## BP2348 Putrescine-binding periplasmic protein OS, Bordetella pertussis

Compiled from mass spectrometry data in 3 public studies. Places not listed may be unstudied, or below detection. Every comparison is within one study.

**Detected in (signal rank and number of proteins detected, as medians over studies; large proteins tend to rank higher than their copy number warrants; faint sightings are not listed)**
cultured cells; #580 of 1900 (2 studies, 260 to 900)

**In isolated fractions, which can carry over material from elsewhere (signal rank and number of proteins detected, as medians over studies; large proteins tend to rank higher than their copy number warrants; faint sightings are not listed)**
cultured cells, culture medium; #130 of 710 (1 study)

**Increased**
iron-depleted vs iron-replete medium, hfq mutant, in Bordetella pertussis Tohama I cultured in Steiner-Scholte medium: 2.1-fold (n=4)
JN1 rplN 5'-UTR mutant vs wild type, in TCA-precipitated culture supernatant of Bordetella pertussis Tohama I grown in Stainer-Scholte medium: 1.6-fold (n=3)